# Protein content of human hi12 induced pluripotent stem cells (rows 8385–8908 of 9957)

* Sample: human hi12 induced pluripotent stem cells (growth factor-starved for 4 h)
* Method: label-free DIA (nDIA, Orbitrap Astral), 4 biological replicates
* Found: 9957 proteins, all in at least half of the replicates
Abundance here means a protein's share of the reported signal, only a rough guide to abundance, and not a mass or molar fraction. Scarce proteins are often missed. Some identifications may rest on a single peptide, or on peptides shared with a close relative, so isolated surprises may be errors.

* STX1B; 4 ppm
* CACNB3; 4 ppm, found in 3 of 4
* ALKBH6; 3.9 ppm
* NEK6; 3.9 ppm
* CLK1; 3.9 ppm
* SLC25A14; 3.9 ppm
* ZSCAN18; 3.9 ppm
* KLHL20; 3.9 ppm
* PLA2G3; 3.9 ppm
* TRAF4; 3.9 ppm
* PCDHA6; 3.9 ppm
* IFT20; 3.9 ppm
* IGDCC3; 3.9 ppm, found in 3 of 4
* OTUD5; 3.9 ppm
* CACNA2D2; 3.9 ppm
* KLHL5; 3.9 ppm
* CERS4; 3.9 ppm
* TMEFF1; 3.9 ppm
* SULF2; 3.9 ppm
* KLHL4; 3.9 ppm
* MIGA1; 3.9 ppm
* ZNF724; 3.9 ppm
* PKDCC; 3.9 ppm
* STK11; 3.9 ppm
* GAS2L3; 3.9 ppm
* TADA2B; 3.9 ppm
* SRSF12; 3.9 ppm
* GGNBP2; 3.9 ppm
* SLC25A40; 3.9 ppm
* CHAC1; 3.9 ppm
* MXRA7; 3.9 ppm
* STMN3; 3.9 ppm
* SFXN5; 3.9 ppm
* H2BC5; 3.9 ppm
* KIAA0753; 3.9 ppm
* ZBTB45; 3.9 ppm
* USP9Y; 3.9 ppm
* BSN; 3.9 ppm
* DCLK2; 3.9 ppm
* RND2; 3.9 ppm
* AKAP7; 3.9 ppm
* LAMC3; 3.9 ppm
* ZNF160; 3.9 ppm
* ADAM22; 3.9 ppm
* SYNE4; 3.9 ppm
* CBFA2T2; 3.9 ppm
* PNPLA2; 3.9 ppm
* COL23A1; 3.8 ppm, found in 3 of 4
* ENGASE; 3.8 ppm
* CHST6; 3.8 ppm
* TRIM9; 3.8 ppm
* FOXN3; 3.8 ppm
* ATXN7; 3.8 ppm
* TTC33; 3.8 ppm
* SZT2; 3.8 ppm
* TOB1; 3.8 ppm
* LRRC8C; 3.8 ppm
* SLC4A5; 3.8 ppm
* TMPRSS2; 3.8 ppm
* FAM193B; 3.8 ppm
* TRPM4; 3.8 ppm
* ADAMTS16; 3.8 ppm
* SPIRE1; 3.8 ppm
* DONSON; 3.8 ppm
* SRRD; 3.8 ppm
* ZNF814; 3.8 ppm
* TNS2; 3.8 ppm
* MMP16; 3.8 ppm
* SMYD2; 3.8 ppm
* ARSL; 3.8 ppm
* FGFBP3; 3.8 ppm
* CINP; 3.8 ppm
* ALKBH3; 3.8 ppm
* AP5M1; 3.8 ppm
* PIPSL; 3.8 ppm
* EDEM2; 3.8 ppm
* THEM4; 3.8 ppm
* TMEM161B; 3.8 ppm
* PLEKHA8; 3.8 ppm
* KLHDC10; 3.8 ppm
* FBXO44; 3.8 ppm
* TMEM51; 3.8 ppm
* RPP21; 3.8 ppm
* FAM118A; 3.8 ppm
* CCNF; 3.8 ppm
* ENTR1; 3.8 ppm
* MATK; 3.8 ppm
* CCDC102A; 3.8 ppm
* FAM204A; 3.8 ppm
* KLF13; 3.8 ppm
* MAP9; 3.8 ppm
* EFNB2; 3.8 ppm
* ST3GAL4; 3.7 ppm
* DAP; 3.7 ppm, found in 3 of 4
* RBL1; 3.7 ppm
* CHFR; 3.7 ppm
* ACVR2B; 3.7 ppm
* PDE3A; 3.7 ppm, found in 3 of 4
* CILP2; 3.7 ppm
* ELOVL4; 3.7 ppm
* LIPE; 3.7 ppm
* DENND5A; 3.7 ppm
* C1orf43; 3.7 ppm
* SCG3; 3.7 ppm
* SOX21; 3.7 ppm
* TMEM208; 3.7 ppm
* KCNK5; 3.7 ppm
* SPATA20; 3.7 ppm
* FOXM1; 3.7 ppm
* CCDC8; 3.7 ppm
* THAP9; 3.7 ppm
* RHOF; 3.7 ppm
* KCTD8; 3.7 ppm, found in 3 of 4
* RHPN1; 3.7 ppm
* SOCS6; 3.7 ppm
* LTO1; 3.7 ppm
* DDIT4; 3.7 ppm
* ZNF264; 3.7 ppm, found in 3 of 4
* TMEM184C; 3.7 ppm
* CENPT; 3.7 ppm
* SLC9A7; 3.7 ppm
* KRT17; 3.7 ppm
* MACIR; 3.7 ppm
* MTBP; 3.7 ppm
* MAPKBP1; 3.7 ppm
* JAG1; 3.7 ppm
* CASP8AP2; 3.7 ppm
* DCHS1; 3.7 ppm
* UBXN2B; 3.7 ppm
* PHF1; 3.7 ppm
* SNURF; 3.7 ppm
* KLHDC7A; 3.7 ppm
* FDX2; 3.7 ppm
* SNAPC1; 3.7 ppm
* BTN2A2; 3.7 ppm
* CDIN1; 3.7 ppm
* SLC26A11; 3.7 ppm
* ZSWIM1; 3.7 ppm
* RAB37; 3.7 ppm
* MIDN; 3.6 ppm
* ZBTB14; 3.6 ppm
* OGFRL1; 3.6 ppm
* MFSD1; 3.6 ppm
* REEP2; 3.6 ppm
* FOXD3; 3.6 ppm
* ZNF623; 3.6 ppm
* ETV3; 3.6 ppm
* ZBTB4; 3.6 ppm
* ZNF611; 3.6 ppm
* CHIC2; 3.6 ppm
* SESN3; 3.6 ppm
* HLA-DRB1; 3.6 ppm
* LACC1; 3.6 ppm
* ZNF148; 3.6 ppm
* TRIM41; 3.6 ppm
* RPS6KC1; 3.6 ppm
* SFMBT2; 3.6 ppm
* ZNF697; 3.6 ppm
* TMEM222; 3.6 ppm
* CMTM4; 3.6 ppm
* TMEM94; 3.6 ppm
* TMEM67; 3.6 ppm
* ROR2; 3.6 ppm
* NIN; 3.6 ppm
* SGPP1; 3.6 ppm
* C18orf32; 3.6 ppm
* ZNF100; 3.6 ppm
* HEXIM2; 3.6 ppm
* GDPD2; 3.6 ppm
* TRAF3IP2; 3.6 ppm
* FUNDC1; 3.6 ppm
* KRTCAP3; 3.6 ppm
* SLX4IP; 3.6 ppm
* ARHGAP44; 3.6 ppm
* TNK1; 3.6 ppm
* ZNF460; 3.6 ppm
* ZNF618; 3.6 ppm
* NAP1L3; 3.6 ppm
* PYURF; 3.6 ppm
* EFNA5; 3.5 ppm
* CEP72; 3.5 ppm
* SLCO4C1; 3.5 ppm
* HERPUD2; 3.5 ppm
* DYRK2; 3.5 ppm
* DMTF1; 3.5 ppm
* HAS3; 3.5 ppm
* KLHL26; 3.5 ppm
* ZNF740; 3.5 ppm
* MIEF2; 3.5 ppm
* METTL4; 3.5 ppm
* HSPBAP1; 3.5 ppm
* NFE2L1; 3.5 ppm
* RNF26; 3.5 ppm
* POLR3H; 3.5 ppm
* UNC5B; 3.5 ppm
* DIPK1A; 3.5 ppm
* TFDP2; 3.5 ppm
* RAD51B; 3.5 ppm
* PCBP3; 3.5 ppm
* SNX13; 3.5 ppm
* CALHM5; 3.5 ppm
* SBK1; 3.5 ppm
* HLA-H; 3.5 ppm
* FAM219B; 3.5 ppm
* TNFAIP8L1; 3.5 ppm
* FNIP2; 3.5 ppm
* EPHB1; 3.5 ppm
* ABHD18; 3.5 ppm
* DRAXIN; 3.5 ppm
* COL4A1; 3.5 ppm
* ZNF443; 3.5 ppm
* ZNF124; 3.5 ppm
* MBTPS1; 3.5 ppm
* TXNDC16; 3.5 ppm
* AOAH; 3.5 ppm
* MAP3K5; 3.5 ppm
* NPIPA2; 3.4 ppm
* FBXL3; 3.4 ppm
* SPATA31H1; 3.4 ppm
* MOSPD3; 3.4 ppm
* ZNF865; 3.4 ppm
* CCDC61; 3.4 ppm
* SCNM1; 3.4 ppm
* LRRK2; 3.4 ppm
* DENND6A; 3.4 ppm
* MICA; 3.4 ppm
* ACTA1; 3.4 ppm
* ZNF524; 3.4 ppm, found in 3 of 4
* SLC2A8; 3.4 ppm
* TRAK2; 3.4 ppm
* DGKQ; 3.4 ppm
* LIN52; 3.4 ppm
* ZNF335; 3.4 ppm
* EID2; 3.4 ppm
* FAM221A; 3.4 ppm
* VPS54; 3.4 ppm
* RPS6KA5; 3.4 ppm
* PCDHGA11; 3.4 ppm
* PELI2; 3.4 ppm
* CEND1; 3.4 ppm
* RNF141; 3.4 ppm
* B9D2; 3.4 ppm
* DES; 3.4 ppm
* KIAA1586; 3.4 ppm
* FRAT2; 3.4 ppm
* METTL22; 3.4 ppm
* SETD9; 3.4 ppm
* PCDHB5; 3.4 ppm
* CLSTN2; 3.4 ppm, found in 3 of 4
* PPFIA4; 3.4 ppm
* TEPSIN; 3.4 ppm
* CXCL12; 3.4 ppm
* ADGRA3; 3.4 ppm
* ALG12; 3.4 ppm
* GALNT16; 3.4 ppm
* TRIM62; 3.4 ppm
* ZNF675; 3.4 ppm
* ZFP82; 3.4 ppm
* NFATC4; 3.4 ppm
* PTPRU; 3.4 ppm
* MCF2L; 3.4 ppm
* PDLIM3; 3.4 ppm
* TNK2; 3.4 ppm
* TRMT12; 3.4 ppm
* SLC35A1; 3.4 ppm
* SMURF2; 3.3 ppm
* CEP95; 3.3 ppm
* NDFIP1; 3.3 ppm
* MARK4; 3.3 ppm
* LIAS; 3.3 ppm
* B3GALNT2; 3.3 ppm
* BNC2; 3.3 ppm
* PLIN2; 3.3 ppm
* SCAND1; 3.3 ppm
* TNFRSF21; 3.3 ppm
* ANGEL1; 3.3 ppm
* LRRC45; 3.3 ppm
* PABPC5; 3.3 ppm
* HMBOX1; 3.3 ppm
* SUCO; 3.3 ppm
* IL4R; 3.3 ppm
* SALL1; 3.3 ppm
* TUSC1; 3.3 ppm
* SLC35E2B; 3.3 ppm
* NFATC3; 3.3 ppm
* TEKT4; 3.3 ppm
* SDK1; 3.3 ppm, found in 3 of 4
* TAF11; 3.3 ppm
* ANKRD16; 3.3 ppm
* MLLT10; 3.3 ppm
* SRD5A2; 3.3 ppm
* GALNT17; 3.3 ppm
* FAT3; 3.3 ppm
* SIMC1; 3.3 ppm
* NTAQ1; 3.3 ppm
* ING4; 3.3 ppm
* SERGEF; 3.3 ppm
* SP4; 3.3 ppm
* EEPD1; 3.3 ppm
* FGF13; 3.3 ppm
* SLC25A35; 3.3 ppm
* CP; 3.3 ppm
* PIK3AP1; 3.3 ppm
* ZFTA; 3.3 ppm
* POC1B; 3.3 ppm
* TVP23B; 3.3 ppm
* DSTYK; 3.3 ppm
* TC2N; 3.3 ppm
* PPP1R16B; 3.2 ppm
* CCDC183; 3.2 ppm, found in 3 of 4
* RENBP; 3.2 ppm
* PPM1D; 3.2 ppm
* CA5B; 3.2 ppm
* TTYH1; 3.2 ppm
* SP2; 3.2 ppm
* NCOA1; 3.2 ppm
* GRK3; 3.2 ppm
* DPF1; 3.2 ppm
* TAB3; 3.2 ppm
* ITGB1BP1; 3.2 ppm
* ZFP37; 3.2 ppm
* SNRNP35; 3.2 ppm
* SUPT3H; 3.2 ppm
* ABCC10; 3.2 ppm
* ZNF829; 3.2 ppm
* TESK2; 3.2 ppm
* SNX14; 3.2 ppm
* FGGY; 3.2 ppm
* PDE9A; 3.2 ppm
* TIAM1; 3.2 ppm
* ZNF560; 3.2 ppm
* ZNF260; 3.2 ppm
* GBP7; 3.2 ppm
* RNFT1; 3.2 ppm
* DNAJC30; 3.2 ppm
* SS18L2; 3.2 ppm
* RUNDC1; 3.2 ppm
* RNF11; 3.2 ppm
* ZNF43; 3.2 ppm
* XRCC3; 3.2 ppm
* ENTPD4; 3.2 ppm
* IPPK; 3.2 ppm
* TAF13; 3.2 ppm
* WNK4; 3.2 ppm
* AMOTL1; 3.2 ppm
* CDT1; 3.2 ppm
* SDHAF3; 3.2 ppm
* RASIP1; 3.2 ppm
* UBE2F; 3.2 ppm
* LRRCC1; 3.2 ppm, found in 3 of 4
* CFAP97; 3.2 ppm
* HASPIN; 3.2 ppm
* DYNLT3; 3.2 ppm
* ZNF417; 3.2 ppm
* FAM76A; 3.2 ppm
* ZNF280B; 3.2 ppm
* FANCE; 3.1 ppm
* NKAPD1; 3.1 ppm
* CDKN1C; 3.1 ppm
* DCAF10; 3.1 ppm
* SLC23A2; 3.1 ppm
* CENATAC; 3.1 ppm
* ARHGEF3; 3.1 ppm, found in 3 of 4
* ZNF625; 3.1 ppm
* RGS12; 3.1 ppm
* RPUSD1; 3.1 ppm
* LPL; 3.1 ppm
* MAFK; 3.1 ppm, found in 3 of 4
* ZBED4; 3.1 ppm
* LPAR2; 3.1 ppm
* LRRC8B; 3.1 ppm
* SHROOM4; 3.1 ppm
* SLC25A44; 3.1 ppm
* RAB3IL1; 3.1 ppm
* CYB561D2; 3.1 ppm
* HYCC2; 3.1 ppm, found in 3 of 4
* H6PD; 3.1 ppm
* ADCY9; 3.1 ppm
* PACSIN1; 3.1 ppm
* UQCC4; 3.1 ppm
* SSX2IP; 3.1 ppm
* PLEKHJ1; 3.1 ppm
* ZNF586; 3.1 ppm
* ZNF595; 3.1 ppm
* KIF26A; 3.1 ppm
* ID3; 3.1 ppm
* EVC2; 3.1 ppm
* SLC35D1; 3.1 ppm
* PIGW; 3.1 ppm
* SPOP; 3.1 ppm
* CCDC82; 3.1 ppm
* SARAF; 3.1 ppm
* PCDHGB7; 3.1 ppm
* AADAT; 3 ppm
* SNRK; 3 ppm
* KLHL13; 3 ppm
* FAS; 3 ppm
* RHBDD1; 3 ppm
* FBXW4; 3 ppm
* BGN; 3 ppm
* DCBLD1; 3 ppm
* MIB2; 3 ppm
* UBE3B; 3 ppm
* BIN2; 3 ppm, found in 3 of 4
* C2CD2; 3 ppm
* SERINC3; 3 ppm
* C2orf42; 3 ppm, found in 3 of 4
* ARHGAP39; 3 ppm
* ZRANB3; 3 ppm
* HYLS1; 3 ppm
* LRRC75A; 3 ppm
* HACD1; 3 ppm
* FRMPD3; 3 ppm
* PPP2R2B; 3 ppm
* CENPP; 3 ppm
* GPR19; 3 ppm
* TMEM178B; 3 ppm
* LARGE1; 3 ppm
* ADCY3; 3 ppm
* MICALL2; 3 ppm
* ZNF791; 3 ppm
* HMGN4; 3 ppm
* NAP1L2; 3 ppm
* ZMYND11; 3 ppm
* EFCAB14; 3 ppm
* BTBD9; 3 ppm
* ZNF134; 3 ppm
* DNASE1L1; 3 ppm
* BFAR; 3 ppm
* SEMA3A; 3 ppm
* ZNF184; 3 ppm
* UGT2B17; 2.9 ppm
* RPGR; 2.9 ppm
* SLC35A3; 2.9 ppm
* H1-6; 2.9 ppm
* SEMA3F; 2.9 ppm
* MBOAT2; 2.9 ppm
* ZNF732; 2.9 ppm
* ZNF239; 2.9 ppm
* NAPB; 2.9 ppm
* NBDY; 2.9 ppm
* POTEI; 2.9 ppm
* ELK1; 2.9 ppm
* R3HDM4; 2.9 ppm
* CDC25B; 2.9 ppm
* TMCO3; 2.9 ppm
* CEP57; 2.9 ppm
* SCLT1; 2.9 ppm
* LSM11; 2.9 ppm
* GNB5; 2.9 ppm
* CEP128; 2.9 ppm
* SLC41A3; 2.9 ppm
* TCEAL2; 2.9 ppm
* NFKBIL1; 2.9 ppm
* DOK1; 2.9 ppm
* TTC12; 2.9 ppm
* ZCCHC14; 2.9 ppm
* RFXANK; 2.9 ppm
* HAPSTR1; 2.9 ppm
* RASGRF2; 2.9 ppm
* DPH3; 2.9 ppm
* PGGHG; 2.9 ppm
* EDARADD; 2.9 ppm
* ZNF581; 2.9 ppm
* OSCP1; 2.9 ppm
* MOSPD1; 2.9 ppm
* ZNF205; 2.9 ppm
* MRNIP; 2.9 ppm
* ZSWIM7; 2.9 ppm
* FBXW2; 2.9 ppm
* SLC4A11; 2.9 ppm
* DEF8; 2.9 ppm
* FMN1; 2.9 ppm
* MKNK2; 2.9 ppm
* SYT14; 2.9 ppm
* NAAA; 2.9 ppm
* FHIT; 2.9 ppm
* SNX10; 2.9 ppm
* ZBTB34; 2.9 ppm
* SPRYD3; 2.9 ppm
* CEP89; 2.9 ppm
* PELI1; 2.9 ppm
* PCDHA3; 2.9 ppm
* IFT57; 2.8 ppm
* ZNF761; 2.8 ppm
* GRB14; 2.8 ppm
* MTMR8; 2.8 ppm
* GFOD1; 2.8 ppm
* SPRY2; 2.8 ppm
* USP53; 2.8 ppm
* ST6GALNAC4; 2.8 ppm
* ZC3H12A; 2.8 ppm
* TRAF5; 2.8 ppm
* TMEM243; 2.8 ppm
* PPTC7; 2.8 ppm
* ZBTB24; 2.8 ppm
* NHS; 2.8 ppm
* SLC37A3; 2.8 ppm
* BMAL1; 2.8 ppm
* RNASEL; 2.8 ppm
* LPIN3; 2.8 ppm
* TMEM98; 2.8 ppm
* ZNF672; 2.8 ppm
* SOX4; 2.8 ppm
* FAAP20; 2.8 ppm
* STAT4; 2.8 ppm
* XYLT1; 2.8 ppm
* SLC29A3; 2.8 ppm
* FAM110C; 2.8 ppm
* IFFO1; 2.8 ppm
* CRAMP1; 2.8 ppm
* RGMB; 2.8 ppm
* ASB7; 2.8 ppm
* ABCA4; 2.8 ppm, found in 3 of 4
* TSPAN4; 2.8 ppm
* AEN; 2.8 ppm
* CYTH1; 2.8 ppm
* ITIH5; 2.8 ppm
* FES; 2.8 ppm
* CEP104; 2.8 ppm
* ZNF350; 2.8 ppm, found in 3 of 4
* MINDY2; 2.8 ppm
* ADSS1; 2.8 ppm
* RCAN3; 2.8 ppm